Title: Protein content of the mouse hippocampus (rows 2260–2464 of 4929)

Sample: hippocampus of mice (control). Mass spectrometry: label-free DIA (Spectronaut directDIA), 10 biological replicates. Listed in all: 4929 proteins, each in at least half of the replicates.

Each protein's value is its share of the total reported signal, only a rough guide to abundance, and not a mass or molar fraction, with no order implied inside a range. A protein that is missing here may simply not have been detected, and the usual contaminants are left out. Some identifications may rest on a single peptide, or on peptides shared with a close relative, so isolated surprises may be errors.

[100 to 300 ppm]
  Abce1
  Abraxas2
  Acadsb
  Actr10
  Adam23
  Anp32e
  Ap1g1
  App
  Arpp19
  Arrb1
  Atg12
  Atp6v0c
  Bckdha
  Bcl2l2
  Braf
  Cacnb4
  Camk2n1
  Cd99l2
  Chl1
  Cisd3
  Ckap4
  Cldnd1
  Clip1
  Cnn3
  Copb1
  Cpne1
  Cpped1
  Cpsf6
  Dennd10
  Dhx15
  Dlgap2
  Dnajc5
  Dnajc8
  Dpp10
  Dr1
  Eef1e1
  Eif3c
  Emc10
  Exoc5
  Farp1
  Fbll1
  Fsd1
  Fundc2
  Gatad2b
  Gfm1
  Ggt7
  Glg1
  Gm2a
  Gpcpd1
  Grm1
  Hmgb3
  Hsd17b12
  Hspb1
  Isoc2a
  Itpr1
  Kcnd3
  Kif3a
  Ksr1
  Lamtor4
  Letmd1
  Lgi2
  Llgl1
  Lsm2
  Lysmd2
  Macf1
  Magoh
  Map7
  Matk
  Me2
  Mrpl41
  Mtdh
  Mtres1
  Myadm
  Myo1d
  Ncln
  Nedd4
  Nenf
  Nit2
  Ntrk3
  Nup58
  Opalin
  Pcnp
  Pdpk1
  Pgam2
  Phkb
  Prrt3
  Ptprn2
  Puf60
  Rab3gap2
  Rab6a
  Rbfox3
  Reps1
  Rgs17
  Rin1
  Rln3
  Rmdn1
  Rnf126
  Rpl37a
  Rragb/Rraga
  S100a4
  Scai
  Selenom
  Serpina1e
  Sh3kbp1
  Slc27a1
  Slk
  Snx30
  Sorbs2
  Ssrp1
  Stambp
  Stk38l
  Stx17
  Syp
  Tmed4
  Tmem30a
  Tmem35a
  Tomm5
  Trappc1
  Tsg101
  Uba5
  Vcam1
  Vps28
  Wdr47
  Wdr54

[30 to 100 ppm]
  Aacs
  Acap2
  Acsl1
  Adi1
  Agpat4
  Apoa2
  Araf
  Arl2
  Bcs1l
  Btbd17
  Camkk2
  Cat
  Cdh11
  Clasp1
  Clcn4
  Coq7
  Cpne4
  Csnk1g1
  Ctnnbl1
  Ctnnd1
  Dlgap4
  Dnajb5
  Dnajc7
  Eea1
  Eipr1
  Exoc8
  Fam168a
  Fam171a2
  Fkbp8
  Gk
  Gpc4
  Grm7
  Grpel1
  Gtf2i
  Hapln4
  Hnrnpll
  Iah1
  Ipo5
  Katnal1
  Kcnc3
  Kcnd2
  Lrp1
  Macroh2a2
  Mapk9
  Myo6
  Nmral1
  Nucb1
  Osgep
  Pcyox1
  Pdk1
  Pgam5
  Pgs1
  Picalm
  Plcl1
  Plekhb1
  Pnkd
  Ppp1r12a
  Prkaa1
  Prps2
  Ptk7
  Q8WUR0, Protein C19orf12 homolog
  Rabep1
  Rap1gap
  Rgs20
  Rpl29
  Ruvbl1
  Scn9a
  Sco1
  Serpine2
  Slc9a1
  Sumo1
  Tcea1
  Tia1
  Tjp1
  Tmem132a
  Tomm40
  Trim3
  Trnt1
  Txnrd2
  Vps51
  Zyx